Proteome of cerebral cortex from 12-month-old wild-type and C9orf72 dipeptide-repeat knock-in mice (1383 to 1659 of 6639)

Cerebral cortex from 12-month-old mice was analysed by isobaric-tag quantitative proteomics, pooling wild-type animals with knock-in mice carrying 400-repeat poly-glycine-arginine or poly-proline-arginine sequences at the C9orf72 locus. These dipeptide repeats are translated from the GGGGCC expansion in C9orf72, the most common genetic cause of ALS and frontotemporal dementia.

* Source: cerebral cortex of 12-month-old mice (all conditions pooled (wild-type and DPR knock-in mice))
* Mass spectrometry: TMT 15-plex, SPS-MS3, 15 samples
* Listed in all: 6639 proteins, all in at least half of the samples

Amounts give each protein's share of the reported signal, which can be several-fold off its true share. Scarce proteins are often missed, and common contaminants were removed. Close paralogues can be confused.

* Sccpdh Saccharopine dehydrogenase-like oxidoreductase: 130 ppm
* Rpl18 Large ribosomal subunit protein eL18: 130 ppm
* Sub1 Activated RNA polymerase II transcriptional coactivator p15: 130 ppm
* Kif3a Kinesin-like protein KIF3A: 130 ppm
* Camsap1 Calmodulin-regulated spectrin-associated protein 1: 130 ppm
* Rangap1 Ran GTPase-activating protein 1: 130 ppm
* Kcnma1 Calcium-activated potassium channel subunit alpha-1: 130 ppm
* Crat Carnitine O-acetyltransferase: 130 ppm
* Mcu Calcium uniporter protein, mitochondrial: 130 ppm
* Sacs Sacsin: 130 ppm
* Pin1 Peptidyl-prolyl cis-trans isomerase NIMA-interacting 1: 130 ppm
* Thrap3 Thyroid hormone receptor-associated protein 3: 130 ppm
* Rogdi Protein rogdi homolog: 130 ppm
* Eif3e Eukaryotic translation initiation factor 3 subunit E: 130 ppm
* Farsa Phenylalanine--tRNA ligase alpha subunit: 130 ppm
* Dtna Dystrobrevin alpha: 130 ppm
* Gdap1l1 Ganglioside-induced differentiation-associated protein 1-like 1: 130 ppm
* Bphl Serine hydrolase BPHL: 130 ppm
* Uba6 Ubiquitin-like modifier-activating enzyme 6: 130 ppm
* Map7d1 MAP7 domain-containing protein 1: 130 ppm
* Plppr4 Phospholipid phosphatase-related protein type 4: 130 ppm
* Pnp Purine nucleoside phosphorylase: 130 ppm
* Cacna1e Voltage-dependent R-type calcium channel subunit alpha-1E: 130 ppm
* Tppp3 Tubulin polymerization-promoting protein family member 3: 130 ppm
* Prrc2c Protein PRRC2C: 130 ppm
* Dnajb1 DnaJ homolog subfamily B member 1: 130 ppm
* Tsnax Translin-associated protein X: 130 ppm
* Tnks1bp1 182 kDa tankyrase-1-binding protein: 120 ppm
* Ubqln1 Ubiquilin-1: 120 ppm
* Lamb2 Laminin subunit beta-2: 120 ppm
* Rdx Radixin: 120 ppm
* Srpk2 SRSF protein kinase 2: 120 ppm
* Pip4k2a Phosphatidylinositol 5-phosphate 4-kinase type-2 alpha: 120 ppm
* Mfn2 Mitofusin-2: 120 ppm
* Clu Clusterin: 120 ppm
* Mff Mitochondrial fission factor: 120 ppm
* Syngr1 Synaptogyrin-1: 120 ppm
* Rpl23a Large ribosomal subunit protein uL23: 120 ppm
* Sik3 Serine/threonine-protein kinase SIK3: 120 ppm
* Eif2s3x Eukaryotic translation initiation factor 2 subunit 3, X-linked: 120 ppm
* U2af1 Splicing factor U2AF 35 kDa subunit: 120 ppm
* Ankfy1 Rabankyrin-5: 120 ppm
* Ruvbl1 RuvB-like 1: 120 ppm
* Rps10 Small ribosomal subunit protein eS10: 120 ppm
* Osbp Oxysterol-binding protein 1: 120 ppm
* Golga3 Golgin subfamily A member 3: 120 ppm
* Cacna2d3 Voltage-dependent calcium channel subunit alpha-2/delta-3: 120 ppm
* Cdh10 Cadherin-10: 120 ppm
* Sec14l2 SEC14-like protein 2: 120 ppm
* Gfm1 Elongation factor G, mitochondrial: 120 ppm
* Gja1 Gap junction alpha-1 protein: 120 ppm
* Camkk1 Calcium/calmodulin-dependent protein kinase kinase 1: 120 ppm
* Cd47 Leukocyte surface antigen CD47: 120 ppm
* Ppp6c Serine/threonine-protein phosphatase 6 catalytic subunit: 120 ppm
* Tmod1 Tropomodulin-1: 120 ppm
* Sh3bgrl Adapter Sh3bgrl: 120 ppm
* Pgrmc1 Membrane-associated progesterone receptor component 1: 120 ppm
* Gpx1 Glutathione peroxidase 1: 120 ppm
* Fsd1 Fibronectin type III and SPRY domain-containing protein 1: 120 ppm
* Ergic1 Endoplasmic reticulum-Golgi intermediate compartment protein 1: 120 ppm
* Mccc1 Methylcrotonoyl-CoA carboxylase subunit alpha, mitochondrial: 120 ppm
* Snrpd3 Small nuclear ribonucleoprotein Sm D3: 120 ppm
* Oxnad1 Oxidoreductase NAD-binding domain-containing protein 1: 120 ppm
* Slc17a6 Vesicular glutamate transporter 2: 120 ppm
* Nrgn Neurogranin: 120 ppm
* Hint1 Adenosine 5'-monophosphoramidase HINT1: 120 ppm
* Ttyh1 Protein tweety homolog 1: 120 ppm
* Numa1 Nuclear mitotic apparatus protein 1: 120 ppm
* Ppp6r2 Serine/threonine-protein phosphatase 6 regulatory subunit 2: 120 ppm
* Ak4 Adenylate kinase 4, mitochondrial: 120 ppm
* Stxbp5 Syntaxin-binding protein 5: 120 ppm
* Cacng3 Voltage-dependent calcium channel gamma-3 subunit: 120 ppm
* Actr10 Actin-related protein 10: 120 ppm
* Ide Insulin-degrading enzyme: 120 ppm
* Sae1 SUMO-activating enzyme subunit 1: 120 ppm
* Mrpl12 Large ribosomal subunit protein bL12m: 120 ppm
* Nap1l4 Nucleosome assembly protein 1-like 4: 120 ppm
* Snph Syntaphilin: 120 ppm
* Cpne5 Copine-5: 120 ppm
* Magi2 Membrane-associated guanylate kinase, WW and PDZ domain-containing protein 2: 120 ppm
* Acot13 Acyl-coenzyme A thioesterase 13: 120 ppm
* Kras GTPase KRas: 120 ppm
* Prex1 Phosphatidylinositol 3,4,5-trisphosphate-dependent Rac exchanger 1 protein: 120 ppm
* Rrbp1 Ribosome-binding protein 1: 120 ppm
* Fn3k Fructosamine-3-kinase: 120 ppm
* Rps11 Small ribosomal subunit protein uS17: 120 ppm
* Ube2v2 Ubiquitin-conjugating enzyme E2 variant 2: 120 ppm
* Capn5 Calpain-5: 120 ppm
* Oga Protein O-GlcNAcase: 120 ppm
* Atg7 Ubiquitin-like modifier-activating enzyme ATG7: 120 ppm
* Akr7a2 Aflatoxin B1 aldehyde reductase member 2: 120 ppm
* Mtmr1 Phosphatidylinositol-3-phosphate phosphatase MTMR1: 120 ppm
* C3 Complement C3: 120 ppm
* Clic4 Chloride intracellular channel protein 4: 120 ppm
* Pdk1 [Pyruvate dehydrogenase (acetyl-transferring)] kinase isozyme 1, mitochondrial: 120 ppm
* Txnrd1 Thioredoxin reductase 1, cytoplasmic: 120 ppm
* Ufd1 Ubiquitin recognition factor in ER-associated degradation protein 1: 120 ppm
* Ajm1 Apical junction component 1 homolog: 120 ppm
* Tnik Traf2 and NCK-interacting protein kinase: 120 ppm
* Mapre2 Microtubule-associated protein RP/EB family member 2: 120 ppm
* Ndufa7 NADH dehydrogenase [ubiquinone] 1 alpha subcomplex subunit 7: 120 ppm
* Exoc2 Exocyst complex component 2: 120 ppm
* Nae1 NEDD8-activating enzyme E1 regulatory subunit: 120 ppm
* Dhx15 ATP-dependent RNA helicase DHX15: 120 ppm
* Cd81 CD81 antigen: 120 ppm
* Strap Serine-threonine kinase receptor-associated protein: 120 ppm
* Srgap2 SLIT-ROBO Rho GTPase-activating protein 2: 120 ppm
* Eif3m Eukaryotic translation initiation factor 3 subunit M: 120 ppm
* Dgkz Diacylglycerol kinase zeta: 120 ppm
* Copg1 Coatomer subunit gamma-1: 120 ppm
* Fn3krp Ketosamine-3-kinase: 120 ppm
* Aplp1 Amyloid beta precursor like protein 1: 120 ppm
* Vps53 Vacuolar protein sorting-associated protein 53 homolog: 120 ppm
* M6pr Cation-dependent mannose-6-phosphate receptor: 120 ppm
* Coro7 Coronin-7: 120 ppm
* Caprin1 Caprin-1: 120 ppm
* Sri Sorcin: 120 ppm
* Selenbp1/Selenbp2 Methanethiol oxidase: 120 ppm
* Eif4h Eukaryotic translation initiation factor 4H: 120 ppm
* Rps17 Small ribosomal subunit protein eS17: 120 ppm
* Hapln2 Hyaluronan and proteoglycan link protein 2: 120 ppm
* Grin2a Glutamate receptor ionotropic, NMDA 2A: 120 ppm
* Abcb1a/Abcb1b ATP-dependent translocase ABCB1: 120 ppm
* Synj2bp Synaptojanin-2-binding protein: 120 ppm
* Eif2s1 Eukaryotic translation initiation factor 2 subunit 1: 110 ppm
* Exoc1 Exocyst complex component 1: 110 ppm
* Api5 Apoptosis inhibitor 5: 110 ppm
* Mecr Enoyl-[acyl-carrier-protein] reductase, mitochondrial: 110 ppm
* Atp6ap1 V-type proton ATPase subunit S1: 110 ppm
* Lypla2 Acyl-protein thioesterase 2: 110 ppm
* Dclk2 Serine/threonine-protein kinase DCLK2: 110 ppm
* Inpp1 Inositol polyphosphate 1-phosphatase: 110 ppm
* Synrg Synergin gamma: 110 ppm
* Ykt6 Synaptobrevin homolog YKT6: 110 ppm
* Fhl1 Four and a half LIM domains protein 1: 110 ppm
* Pafah1b2 Platelet-activating factor acetylhydrolase IB subunit alpha2: 110 ppm
* Tomm34 Mitochondrial import receptor subunit TOM34: 110 ppm
* Nrn1 Neuritin: 110 ppm
* Bag6 Large proline-rich protein BAG6: 110 ppm
* Atxn10 Ataxin-10: 110 ppm
* Lgals1 Galectin-1: 110 ppm
* Timm10 Mitochondrial import inner membrane translocase subunit Tim10: 110 ppm
* Snx4 Sorting nexin-4: 110 ppm
* Gde1 Glycerophosphodiester phosphodiesterase 1: 110 ppm
* Slk STE20-like serine/threonine-protein kinase: 110 ppm
* Crip2 Cysteine-rich protein 2: 110 ppm
* Armt1 Damage-control phosphatase ARMT1: 110 ppm
* Ruvbl2 RuvB-like 2: 110 ppm
* Stk39 STE20/SPS1-related proline-alanine-rich protein kinase: 110 ppm
* Nt5c3a Cytosolic 5'-nucleotidase 3A: 110 ppm
* Fkbp3 Peptidyl-prolyl cis-trans isomerase FKBP3: 110 ppm
* Grpel1 GrpE protein homolog 1, mitochondrial: 110 ppm
* Clpp ATP-dependent Clp protease proteolytic subunit, mitochondrial: 110 ppm
* Slc25a1 Tricarboxylate transport protein, mitochondrial: 110 ppm
* Rpl18a Large ribosomal subunit protein eL20: 110 ppm
* Psmb5 Proteasome subunit beta type-5: 110 ppm
* Strn4 Striatin-4: 110 ppm
* Rasgrf1 Ras-specific guanine nucleotide-releasing factor 1: 110 ppm
* Marcks Myristoylated alanine-rich C-kinase substrate: 110 ppm
* Atp5if1 ATPase inhibitor, mitochondrial: 110 ppm
* Sec13 Protein SEC13 homolog: 110 ppm
* Usp15 Ubiquitin carboxyl-terminal hydrolase 15: 110 ppm
* Snta1 Alpha-1-syntrophin: 110 ppm
* Sf1 Splicing factor 1: 110 ppm
* Sms Spermine synthase: 110 ppm
* Ephx1 Epoxide hydrolase 1: 110 ppm
* Pdcd5 Programmed cell death protein 5: 110 ppm
* Cplx1 Complexin-1: 110 ppm
* Camsap3 Calmodulin-regulated spectrin-associated protein 3: 110 ppm
* Slmap Sarcolemmal membrane-associated protein: 110 ppm
* Nucb1 Nucleobindin-1: 110 ppm
* Pik3r4 Phosphoinositide 3-kinase regulatory subunit 4: 110 ppm
* Blvra Biliverdin reductase A: 110 ppm
* Acadsb Short/branched chain specific acyl-CoA dehydrogenase, mitochondrial: 110 ppm
* Fkbp1a Peptidyl-prolyl cis-trans isomerase FKBP1A: 110 ppm
* Wdr13 WD repeat-containing protein 13: 110 ppm
* Nfs1 Cysteine desulfurase: 110 ppm
* Cnot1 CCR4-NOT transcription complex subunit 1: 110 ppm
* Wdr48 WD repeat-containing protein 48: 110 ppm
* Cyfip1 Cytoplasmic FMR1-interacting protein 1: 110 ppm
* Scamp1 Secretory carrier-associated membrane protein 1: 110 ppm
* Mpp1 55 kDa erythrocyte membrane protein: 110 ppm
* Rps25 Small ribosomal subunit protein eS25: 110 ppm
* Khdrbs3 KH domain-containing, RNA-binding, signal transduction-associated protein 3: 110 ppm
* Nudt11/Nudt10 Diphosphoinositol polyphosphate phosphohydrolase 3-beta: 110 ppm
* Arfgef1 Brefeldin A-inhibited guanine nucleotide-exchange protein 1: 110 ppm
* Rpl38 Large ribosomal subunit protein eL38: 110 ppm
* Cnn3 Calponin-3: 110 ppm
* Erlin2 Erlin-2: 110 ppm
* Taok1 Serine/threonine-protein kinase TAO1: 110 ppm
* Mycbp2 E3 ubiquitin-protein ligase MYCBP2: 110 ppm
* Arrb1 Beta-arrestin-1: 110 ppm
* Serpina1d Alpha-1-antitrypsin 1-4: 110 ppm
* Cacnb4 Voltage-dependent L-type calcium channel subunit beta-4: 110 ppm
* Hepacam Hepatic and glial cell adhesion molecule: 110 ppm
* Zfr Zinc finger RNA-binding protein: 110 ppm
* Eci2 Enoyl-CoA delta isomerase 2: 110 ppm
* Cnbp CCHC-type zinc finger nucleic acid binding protein: 110 ppm
* Ndufa11 NADH dehydrogenase [ubiquinone] 1 alpha subcomplex subunit 11: 110 ppm
* Cyld Ubiquitin carboxyl-terminal hydrolase CYLD: 110 ppm
* Lrpap1 Alpha-2-macroglobulin receptor-associated protein: 110 ppm
* Hmgcs1 Hydroxymethylglutaryl-CoA synthase, cytoplasmic: 110 ppm
* Rimbp2 RIMS-binding protein 2: 110 ppm
* Emc1 ER membrane protein complex subunit 1: 110 ppm
* Srp54 Signal recognition particle subunit SRP54: 110 ppm
* Sh3gl3 Endophilin-A3: 110 ppm
* Aldh4a1 Delta-1-pyrroline-5-carboxylate dehydrogenase, mitochondrial: 110 ppm
* Asl Argininosuccinate lyase: 110 ppm
* Rgs17 Regulator of G-protein signaling 17: 110 ppm
* Ppp1cb Serine/threonine-protein phosphatase PP1-beta catalytic subunit: 100 ppm
* Trappc3 Trafficking protein particle complex subunit 3: 100 ppm
* Serbp1 SERPINE1 mRNA-binding protein 1: 100 ppm
* Aldh18a1 Delta-1-pyrroline-5-carboxylate synthase: 100 ppm
* Crocc Rootletin: 100 ppm
* Mapk8ip3 C-Jun-amino-terminal kinase-interacting protein 3: 100 ppm
* Zc2hc1a Zinc finger C2HC domain-containing protein 1A: 100 ppm
* Adprh ADP-ribosylhydrolase ARH1: 100 ppm
* Nif3l1 NIF3-like protein 1: 100 ppm
* Rdh14 Retinol dehydrogenase 14: 100 ppm
* Srsf3 Serine/arginine-rich splicing factor 3: 100 ppm
* Dync1i2 Cytoplasmic dynein 1 intermediate chain 2: 100 ppm
* Wfs1 Wolframin: 100 ppm
* Pck2 Phosphoenolpyruvate carboxykinase [GTP], mitochondrial: 100 ppm
* Gclc Glutamate--cysteine ligase catalytic subunit: 100 ppm
* Fry Protein furry homolog: 100 ppm
* Plxnb1 Plexin-B1: 100 ppm
* Rpl32 Large ribosomal subunit protein eL32: 100 ppm
* Cttnbp2 Cortactin-binding protein 2: 100 ppm
* Calb1 Calbindin: 100 ppm
* Atp5pf ATP synthase peripheral stalk subunit F6, mitochondrial: 100 ppm
* Phkb Phosphorylase b kinase regulatory subunit beta: 100 ppm
* Akap12 A-kinase anchor protein 12: 100 ppm
* Sf3a1 Splicing factor 3A subunit 1: 100 ppm
* H1-2 Histone H1.2: 100 ppm
* Asns Asparagine synthetase [glutamine-hydrolyzing]: 100 ppm
* Lynx1 Ly-6/neurotoxin-like protein 1: 100 ppm
* Acin1 Apoptotic chromatin condensation inducer in the nucleus: 100 ppm
* Shmt2 Serine hydroxymethyltransferase, mitochondrial: 100 ppm
* Rpl13 Large ribosomal subunit protein eL13: 100 ppm
* Pfdn6 Prefoldin subunit 6: 100 ppm
* Ecpas Proteasome adapter and scaffold protein ECM29: 100 ppm
* Slc2a13 Proton myo-inositol cotransporter: 100 ppm
* Eif3h Eukaryotic translation initiation factor 3 subunit H: 100 ppm
* Arhgap21 Rho GTPase-activating protein 21: 100 ppm
* Cmpk2 UMP-CMP kinase 2, mitochondrial: 100 ppm
* Sult4a1 Sulfotransferase 4A1: 100 ppm
* Arhgef12 Rho guanine nucleotide exchange factor 12: 100 ppm
* Ttr Transthyretin: 100 ppm
* Eif3b Eukaryotic translation initiation factor 3 subunit B: 100 ppm
* Psmc1 26S proteasome regulatory subunit 4: 100 ppm
* Eif2s2 Eukaryotic translation initiation factor 2 subunit 2: 100 ppm
* Mtfp1 Mitochondrial fission process protein 1: 100 ppm
* Bcap31 B-cell receptor-associated protein 31: 100 ppm
* Rab8b Ras-related protein Rab-8B: 100 ppm
* Serpina1e Alpha-1-antitrypsin 1-5: 100 ppm
* Pkp4 Plakophilin-4: 100 ppm
* Diaph1 Protein diaphanous homolog 1: 100 ppm
* Acaa1a/Acaa1b 3-ketoacyl-CoA thiolase A, peroxisomal: 100 ppm
* Adsl Adenylosuccinate lyase: 100 ppm
* Arhgap39 Rho GTPase-activating protein 39: 100 ppm
* Tpd52 Tumor protein D52: 100 ppm
* Vps16 Vacuolar protein sorting-associated protein 16 homolog: 100 ppm
* Dhx30 ATP-dependent RNA helicase DHX30: 100 ppm
* Tmx2 Thioredoxin-related transmembrane protein 2: 100 ppm
* Dock9 Dedicator of cytokinesis protein 9: 100 ppm
* Cyb5r3 NADH-cytochrome b5 reductase 3: 100 ppm
* Exoc7 Exocyst complex component 7: 100 ppm
* Sorl1 Sortilin-related receptor: 100 ppm
* Eml1 Echinoderm microtubule-associated protein-like 1: 100 ppm
* Adgrb1 Adhesion G protein-coupled receptor B1: 100 ppm
* Cd82 CD82 antigen: 100 ppm
* Rnf214 RING finger protein 214: 100 ppm
* Hdgf Hepatoma-derived growth factor: 100 ppm
* Nrdc Nardilysin: 100 ppm
* Alyref THO complex subunit 4: 100 ppm
* Srm Spermidine synthase: 100 ppm
* Fam210a Protein FAM210A: 99 ppm